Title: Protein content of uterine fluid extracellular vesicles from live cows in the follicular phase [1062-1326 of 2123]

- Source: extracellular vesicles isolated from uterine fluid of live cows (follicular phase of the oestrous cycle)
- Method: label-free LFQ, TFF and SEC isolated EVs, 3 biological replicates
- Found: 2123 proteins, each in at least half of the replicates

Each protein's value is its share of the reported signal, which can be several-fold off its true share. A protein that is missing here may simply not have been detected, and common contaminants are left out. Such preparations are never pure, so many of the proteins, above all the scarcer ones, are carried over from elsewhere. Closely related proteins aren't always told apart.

- ARPC5L, Actin-related protein 2/3 complex subunit 5-like protein	94 ppm
- SCAMP3, Secretory carrier-associated membrane protein 3	94 ppm
- STX7, Syntaxin-7	94 ppm
- FAM120A, Constitutive coactivator of PPAR-gamma-like protein 1	94 ppm
- NAP1L4, Nucleosome assembly protein 1-like 4	94 ppm
- CPPED1, Serine/threonine-protein phosphatase CPPED1	93 ppm
- SLC15A2, Solute carrier family 15 member 2	93 ppm
- AKAP9, A-kinase anchoring protein 9	93 ppm
- SLC6A14, Transporter	93 ppm
- EIF3B, Eukaryotic translation initiation factor 3 subunit B	93 ppm
- ABCF1, ATP-binding cassette sub-family F member 1	93 ppm
- HACD3, Very-long-chain (3R)-3-hydroxyacyl-CoA dehydratase 3	93 ppm
- PCMT1, Protein-L-isoaspartate(D-aspartate) O-methyltransferase	93 ppm
- PDLIM1, PDZ and LIM domain protein 1	93 ppm
- RAD23B, UV excision repair protein RAD23 homolog B	92 ppm
- NUMA1, Nuclear mitotic apparatus protein 1	92 ppm
- BoLA, Ig-like domain-containing protein	92 ppm, seen in 2 of 3
- IMPA1, Inositol monophosphatase 1	92 ppm
- FARSA, Phenylalanine--tRNA ligase alpha subunit	92 ppm
- PSEN1, Presenilin-1	92 ppm
- EIF4G1, Eukaryotic translation initiation factor 4 gamma 1	92 ppm
- GRP, Gastrin-releasing peptide	92 ppm
- CASK, Peripheral plasma membrane protein CASK	91 ppm
- ARL3, ADP-ribosylation factor-like protein 3	91 ppm
- TMC4, Transmembrane channel-like protein	91 ppm
- EIF4A3, Eukaryotic initiation factor 4A-III	91 ppm
- FXYD4, FXYD domain-containing ion transport regulator	91 ppm
- COPS3, COP9 signalosome complex subunit 3	91 ppm
- SRP72, Signal recognition particle subunit SRP72	91 ppm
- HNRPC, Heterogeneous nuclear ribonucleoprotein C (C1/C2)	91 ppm, seen in 2 of 3
- AFDN, Afadin	91 ppm
- PSMD5, 26S proteasome non-ATPase regulatory subunit 5	91 ppm
- LRP2, Low-density lipoprotein receptor-related protein 2	90 ppm
- PEF1, Peflin	90 ppm
- PMM2, Phosphomannomutase 2	90 ppm
- HDLBP, Vigilin	90 ppm
- GALE, UDP-glucose 4-epimerase	90 ppm
- DYNC1I2, Cytoplasmic dynein 1 intermediate chain 2	90 ppm
- FETUB, Fetuin-B	90 ppm
- RRAS2, RAS related 2	90 ppm
- ADAM9, ADAM metallopeptidase domain 9	89 ppm
- HSPH1, Heat shock protein 105 kDa	89 ppm
- PGLYRP1, Peptidoglycan recognition protein 1	89 ppm
- GMPPB, Mannose-1-phosphate guanylyltransferase catalytic subunit beta	89 ppm
- UBA2, SUMO-activating enzyme subunit 2	89 ppm
- HNRNPD, Heterogeneous nuclear ribonucleoprotein D0	89 ppm
- MRI1, Methylthioribose-1-phosphate isomerase	89 ppm
- PPP2R5D, Serine/threonine-protein phosphatase 2A 56 kDa regulatory subunit	89 ppm
- TRIP10, Thyroid hormone receptor interactor 10	88 ppm
- MAP7, MGC151537 protein	88 ppm
- VAPA, Vesicle-associated membrane protein-associated protein A	88 ppm
- PPP1R7, Protein phosphatase 1 regulatory subunit 7	88 ppm
- FARSB, Phenylalanine--tRNA ligase beta subunit	88 ppm
- VPS28, Vacuolar protein sorting-associated protein 28 homolog	88 ppm
- A0A3Q1LJT1	87 ppm
- LRBA, LPS responsive beige-like anchor protein	87 ppm
- ESYT1, Extended synaptotagmin-1	87 ppm
- CPD, Carboxypeptidase D	87 ppm
- EIF3M, Eukaryotic translation initiation factor 3 subunit M	87 ppm
- MDH2, Malate dehydrogenase, mitochondrial	87 ppm
- DCTN1, Dynactin subunit 1	87 ppm
- LRG1, Leucine-rich alpha-2-glycoprotein 1	87 ppm
- RPS4Y1, 40S ribosomal protein S4	86 ppm
- NTNG1, Netrin G1	86 ppm
- FBL, Fibrillarin	86 ppm, seen in 2 of 3
- AP1G1, AP-1 complex subunit gamma	86 ppm
- USP40, Ubiquitin carboxyl-terminal hydrolase 40	86 ppm
- NDRG3, Protein NDRG3	86 ppm
- ITGB1BP1, Integrin beta-1-binding protein 1	85 ppm
- ARPC1A, Actin-related protein 2/3 complex subunit 1A	85 ppm
- NAPA, Alpha-soluble NSF attachment protein	85 ppm
- SARS1, Serine--tRNA ligase, cytoplasmic	85 ppm
- A0A3Q1LHE9	85 ppm, seen in 2 of 3
- SERINC5, Serine incorporator 5	85 ppm
- APPL1, DCC-interacting protein 13-alpha	84 ppm
- E1BGU4	84 ppm
- ATP2B1, Calcium-transporting ATPase	84 ppm
- HEG1, Heart development protein with EGF like domains 1	84 ppm
- CLDN4, Claudin-4	84 ppm
- SERPINB5, Serpin B5	84 ppm
- PRKAR2B, cAMP-dependent protein kinase type II-beta regulatory subunit	83 ppm
- RER1, Protein RER1	83 ppm, seen in 2 of 3
- HDAC1, Histone deacetylase 1	83 ppm
- DBN1, Drebrin	83 ppm
- ATP11A, Phospholipid-transporting ATPase	83 ppm
- B4GALT1, Beta-1,4-galactosyltransferase 1	83 ppm
- PSMD6, 26S proteasome non-ATPase regulatory subunit 6	83 ppm
- PSMD4, 26S proteasome non-ATPase regulatory subunit 4	83 ppm
- TJP2, Tight junction protein 2	83 ppm
- TWF2, TWF2 protein	82 ppm
- C1S, Complement C1s subcomponent	82 ppm
- DYNC1LI1, Dynein light intermediate chain	82 ppm
- SNX2, Sorting nexin-2	82 ppm
- PLSCR3, Phospholipid scramblase	82 ppm
- API5, Apoptosis inhibitor 5	82 ppm, seen in 2 of 3
- SPPL2A, Signal peptide peptidase-like 2A	82 ppm
- SPON1, Spondin-1	82 ppm, seen in 2 of 3
- HEBP1, Heme-binding protein 1	82 ppm
- USP14, Ubiquitin carboxyl-terminal hydrolase 14	82 ppm
- F1MVT7	81 ppm
- RPS21, Small ribosomal subunit protein eS21	81 ppm, seen in 2 of 3
- WDR37, WD repeat-containing protein 37	81 ppm
- SLC25A6, ADP/ATP translocase 3	81 ppm
- HNRNPA0, Heterogeneous nuclear ribonucleoprotein A0	81 ppm
- TMC5, Transmembrane channel-like protein	81 ppm
- UBE2M, NEDD8-conjugating enzyme Ubc12	81 ppm
- PATJ, InaD-like protein	81 ppm
- LYN, Tyrosine-protein kinase	80 ppm
- IKBKB, Inhibitor of nuclear factor kappa-B kinase subunit beta	80 ppm
- UBE2Z, Ubiquitin-conjugating enzyme E2 Z	80 ppm
- SEC24C, SEC24 homolog C, COPII coat complex component	80 ppm
- BIN1, Myc box-dependent-interacting protein 1	80 ppm
- STAT1, Signal transducer and activator of transcription	80 ppm
- SEC23IP, SEC23 interacting protein	80 ppm
- U2AF1/U2AF1L4, Splicing factor U2AF 35 kDa subunit	79 ppm
- C8A, Complement C8 alpha chain	79 ppm
- RNPEP, Aminopeptidase B	79 ppm
- TJP3, Tight junction protein 3	79 ppm
- F5, Coagulation factor V	79 ppm
- UGP2, UTP--glucose-1-phosphate uridylyltransferase	79 ppm
- ROCK2, Rho-associated protein kinase 2	79 ppm
- GNG11, Guanine nucleotide-binding protein G(I)/G(S)/G(O) subunit gamma-11	78 ppm
- NANS, N-acetylneuraminate-9-phosphate synthase	78 ppm
- AP3B1, AP-3 complex subunit beta-1	78 ppm
- TBC1D10A, TBC1 domain family member 10A	78 ppm
- NAA15, N-alpha-acetyltransferase 15, NatA auxiliary subunit	78 ppm
- SDCBP2, Syndecan binding protein 2	78 ppm
- P50448, Factor XIIa inhibitor	78 ppm
- QDPR, Dihydropteridine reductase	77 ppm
- METTL26, Methyltransferase-like 26	77 ppm
- PSMB8, Proteasome subunit beta type-8	77 ppm
- GSS, Glutathione synthetase	77 ppm
- GART, Trifunctional purine biosynthetic protein adenosine-3	77 ppm
- NSDHL, Sterol-4-alpha-carboxylate 3-dehydrogenase, decarboxylating	77 ppm
- P52898, Dihydrodiol dehydrogenase 3	76 ppm
- SRSF6, Serine/arginine-rich splicing factor 6	76 ppm
- ALYREF, THO complex subunit 4	76 ppm, seen in 2 of 3
- STAT3, Signal transducer and activator of transcription 3	76 ppm
- SMAD1, Mothers against decapentaplegic homolog 1	75 ppm
- EIF6, Eukaryotic translation initiation factor 6	75 ppm
- BROX, BRO1 domain-containing protein BROX	75 ppm
- PSMB7, Proteasome subunit beta type-7	75 ppm
- G3N148, Ig-like domain-containing protein	75 ppm, seen in 2 of 3
- AP2A2, AP-2 complex subunit alpha-2	75 ppm
- TAPBP, Tapasin	75 ppm, seen in 2 of 3
- TAX1BP3, Tax1-binding protein 3	75 ppm
- YARS1, Tyrosine--tRNA ligase, cytoplasmic	74 ppm
- ADSL, Adenylosuccinate lyase	74 ppm
- CSNK2B, Casein kinase II subunit beta	74 ppm
- CAPZA2, F-actin-capping protein subunit alpha-2	74 ppm
- EFR3A, Protein EFR3 homolog A	74 ppm
- FAM234A, Protein FAM234A	74 ppm
- ERBB2, Receptor protein-tyrosine kinase	74 ppm
- ATP13A5, Cation-transporting ATPase	74 ppm
- SAMHD1, Deoxynucleoside triphosphate triphosphohydrolase SAMHD1	74 ppm
- OSBP, Oxysterol-binding protein	74 ppm
- VPS37B, VPS37B subunit of ESCRT-I	74 ppm
- HMGB1, High mobility group protein B1	73 ppm, seen in 2 of 3
- OGN, Mimecan	73 ppm
- CACNA2D1, Calcium voltage-gated channel auxiliary subunit alpha2delta 1	73 ppm
- SCARB2, Scavenger receptor class B member 2	73 ppm
- ALAD, Delta-aminolevulinic acid dehydratase	73 ppm
- LARS1, Leucine--tRNA ligase, cytoplasmic	73 ppm
- ATP6V1E1, V-type proton ATPase subunit E 1	72 ppm
- ERH, Enhancer of rudimentary homolog	72 ppm
- NAP1L1, Nucleosome assembly protein 1-like 1	72 ppm
- MARS1, Methionine--tRNA ligase, cytoplasmic	72 ppm
- STRAP, Serine-threonine kinase receptor-associated protein	72 ppm
- CASP8, Caspase-8	72 ppm
- DDX6, Probable ATP-dependent RNA helicase DDX6	72 ppm
- TPD52L2, Tumor protein D52-like 2	72 ppm
- SLC5A6, Sodium-dependent multivitamin transporter	71 ppm
- CARHSP1, Calcium regulated heat stable protein 1	71 ppm
- GIPC1, GIPC PDZ domain containing family member 1	71 ppm
- CD55, CD55 molecule	71 ppm
- SNX9, Sorting nexin	71 ppm
- CHMP6, Chromatin modifying protein 6	71 ppm
- F1MH61	70 ppm
- SUGT1, Protein SGT1 homolog	70 ppm
- EIF3J, Eukaryotic translation initiation factor 3 subunit J	70 ppm
- HACD2, Very-long-chain (3R)-3-hydroxyacyl-CoA dehydratase 2	70 ppm, seen in 2 of 3
- F1MPT8	69 ppm
- UACA, Uveal autoantigen with coiled-coil domains and ankyrin repeats protein	69 ppm
- COL6A3, Collagen alpha-3(VI) chain	69 ppm
- HMOX2, heme oxygenase (biliverdin-producing)	69 ppm
- ILK, Scaffold protein ILK	69 ppm
- LOC783020, Sulfotransferase	69 ppm
- WASF2, Actin-binding protein WASF2	69 ppm
- COPS2, COP9 signalosome complex subunit 2	68 ppm
- DYNLRB1, Dynein light chain roadblock-type 1	68 ppm
- CTTN, Src substrate cortactin	68 ppm
- TKFC, Triokinase/FMN cyclase	68 ppm
- PDIA4, Protein disulfide-isomerase A4	68 ppm
- VPS36, Vacuolar protein-sorting-associated protein 36	68 ppm
- DNM1L, Dynamin-1-like protein	68 ppm
- UGDH, UDP-glucose 6-dehydrogenase	67 ppm
- CAPS, Calcyphosin	67 ppm
- FAM3C, Protein FAM3C	67 ppm, seen in 2 of 3
- ABCC3, Multidrug resistance-associated protein 1	67 ppm
- SPAG1, Sperm associated antigen 1	67 ppm
- CD109, CD109 antigen	67 ppm
- SNX5, Sorting nexin-5	66 ppm
- U2AF2, Splicing factor U2AF subunit	66 ppm
- SLC22A3, Solute carrier family 22 member 3	66 ppm
- PKN1, Serine/threonine-protein kinase N1	66 ppm
- SPTLC1, Serine palmitoyltransferase 1	66 ppm, seen in 2 of 3
- ARL6IP1, ADP-ribosylation factor-like 6 interacting protein 1	66 ppm, seen in 2 of 3
- Q29437, Primary amine oxidase, liver isozyme	66 ppm
- UBA6, Ubiquitin-like modifier-activating enzyme 6	66 ppm
- SNX6, Sorting nexin	65 ppm
- UBE2V2, Ubiquitin-conjugating enzyme E2 variant 2	65 ppm
- DHDH, Trans-1,2-dihydrobenzene-1,2-diol dehydrogenase	65 ppm
- FADS2, Acyl-CoA 6-desaturase	65 ppm
- SH3GLB1, Endophilin-B1	65 ppm
- ADK, Adenosine kinase	65 ppm
- EML2, EMAP like 2	65 ppm
- BRK1, Protein BRICK1	65 ppm
- gypb, Glycophorin B	65 ppm
- AK2, Adenylate kinase 2, mitochondrial	65 ppm
- KIF13B, Kinesin family member 13B	65 ppm
- GDA, Guanine deaminase	65 ppm
- DIP2B, Disco interacting B	65 ppm
- MAT2A, S-adenosylmethionine synthase	65 ppm
- ABRACL, Costars family protein ABRACL	64 ppm, seen in 2 of 3
- LAMC2, Laminin subunit gamma-2	64 ppm
- CAPRIN1, Caprin-1	64 ppm
- C5, Complement C5	64 ppm
- ZC3HAV1, Zinc finger CCCH-type containing, antiviral 1	64 ppm
- DHX9, ATP-dependent RNA helicase A	64 ppm
- GFUS, GDP-L-fucose synthase	64 ppm
- LANCL1, Glutathione S-transferase LANCL1	64 ppm
- EIF2AK2, Interferon-induced, double-stranded RNA-activated protein kinase	64 ppm
- STXBP3, Syntaxin binding protein 3	64 ppm
- AGO2, Protein argonaute-2	64 ppm, seen in 2 of 3
- MOV10, Putative helicase MOV-10	64 ppm
- IPO4, Importin 4	64 ppm
- PBXIP1, Pre-B-cell leukemia transcription factor-interacting protein 1	64 ppm
- HDHD2, Haloacid dehalogenase-like hydrolase domain-containing protein 2	63 ppm
- ARFGEF1, Brefeldin A-inhibited guanine nucleotide-exchange protein 1	63 ppm
- HTRA1, Serine protease HTRA1	63 ppm
- CFH, Complement factor H	63 ppm
- EPB41L5, Band 4.1-like protein 5	63 ppm
- LOC510860, C4b-binding protein alpha-like	63 ppm
- DSP, Desmoplakin	63 ppm
- UTRN, Utrophin	63 ppm
- C4, Complement C4	62 ppm
- SEC61B, Protein transport protein Sec61 subunit beta	62 ppm, seen in 2 of 3
- ILVBL, 2-hydroxyacyl-CoA lyase 2	62 ppm
- SPR, Sepiapterin reductase	62 ppm
- LAMTOR5, Ragulator complex protein LAMTOR5	62 ppm
- DDB1, DNA damage-binding protein 1	62 ppm
- UFM1, Ubiquitin-fold modifier 1	62 ppm
- NUCB2, Nucleobindin 2	62 ppm, seen in 2 of 3
- FH, Fumarate hydratase, mitochondrial	62 ppm
- P54281, Calcium-activated chloride channel regulator 1	62 ppm
- IGK, IGK protein	61 ppm, seen in 2 of 3
- CMPK1, UMP-CMP kinase	61 ppm
- CTBP1, C-terminal-binding protein 1	61 ppm
- DCPS, m7GpppX diphosphatase	61 ppm
- PSMB9, Proteasome subunit beta type-9	61 ppm
- TARS1, Threonine--tRNA ligase 1, cytoplasmic	61 ppm
- EPN1, Epsin 1	60 ppm
- SRP68, Signal recognition particle subunit SRP68	60 ppm
- BCAS1, Brain enriched myelin associated protein 1	60 ppm
- VDAC1, Non-selective voltage-gated ion channel VDAC1	60 ppm, seen in 2 of 3